Title: Cacna1b (Voltage-dependent N-type calcium channel subunit alpha-1B) in Rattus norvegicus [Q02294]

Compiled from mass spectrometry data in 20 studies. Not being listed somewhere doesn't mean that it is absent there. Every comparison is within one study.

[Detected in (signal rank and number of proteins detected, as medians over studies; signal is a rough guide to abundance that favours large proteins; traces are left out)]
spinal cord	#1500 of 6000 (2 studies, 670 to 2400)
lateral septum	#1300 of 3800 (1 study)
medial amygdala	#1500 of 4500 (1 study)
medial prefrontal cortex	#1700 of 4500 (1 study)
hippocampus	#1800 of 5200 (6 studies, 960 to 3000)
frontal cortex	#2200 of 5800 (2 studies, 1700 to 2600)
cerebral cortex	#1800 of 3900 (1 study)
neocortex	#2000 of 3300 (1 study)
nucleus accumbens	#2800 of 5900 (2 studies, 2200 to 3400)
brain	#2800 of 5700 (2 studies, 2000 to 3500)
neurointermediate lobe of pituitary	#4100 of 7400 (2 studies, 3600 to 4700)
INS-1E cells	#5500 of 10000 (1 study)

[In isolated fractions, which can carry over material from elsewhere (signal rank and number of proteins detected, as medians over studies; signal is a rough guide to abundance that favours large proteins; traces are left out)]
frontal cortex, synaptosomes	#1200 of 6700 (1 study)

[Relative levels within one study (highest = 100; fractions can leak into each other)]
fractions of INS-1E cells: nucleus 100, membranes 54, whole 33

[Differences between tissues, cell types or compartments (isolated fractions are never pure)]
Rattus norvegicus INS-1E cells | nucleus vs total lysate | 2.9× higher (n=3)